== Macaca mulatta EGK_15803 Albumin ==

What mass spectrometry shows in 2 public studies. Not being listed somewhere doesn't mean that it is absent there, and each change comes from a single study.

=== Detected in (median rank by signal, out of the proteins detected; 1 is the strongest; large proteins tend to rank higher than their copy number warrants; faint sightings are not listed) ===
* skin of back  rank 2 of 5300 (1 study)
* uterus  rank 2 of 4800 (1 study)
* ovary  rank 2 of 4400 (1 study)
* facial skin  rank 2 of 3400 (1 study)
* aortic arch  rank 3 of 4800 (1 study)
* adrenal gland  rank 4 of 7100 (1 study)
* fallopian tube  rank 4 of 6400 (1 study)
* thyroid gland  rank 4 of 5000 (1 study)
* cecum  rank 5 of 6500 (1 study)
* ileocecum  rank 5 of 5300 (1 study)
* femoral vein  rank 4 of 3300 (1 study)
* pituitary gland  rank 6 of 7200 (1 study)
* stomach  rank 6 of 6600 (1 study)
* carotid artery  rank 6 of 4500 (1 study)
* duodenum  rank 7 of 5900 (1 study)
* femoral artery  rank 6 of 3500 (1 study)
* heart  rank 6 of 3300 (1 study)
* thymus  rank 9 of 6800 (1 study)
* liver  rank 8 of 4900 (1 study)
* spleen  rank 14 of 6400 (1 study)
* pancreas  rank 16 of 5300 (1 study)
* hypothalamus  rank 47 of 6100 (1 study)
* frontal pole  rank 59 of 6000 (1 study)
* superior temporal gyrus  rank 83 of 6000 (1 study)

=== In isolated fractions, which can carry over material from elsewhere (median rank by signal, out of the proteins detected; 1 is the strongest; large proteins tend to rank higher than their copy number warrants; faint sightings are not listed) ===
* blood plasma, depleted of abundant proteins  rank 25 of 300 (1 study)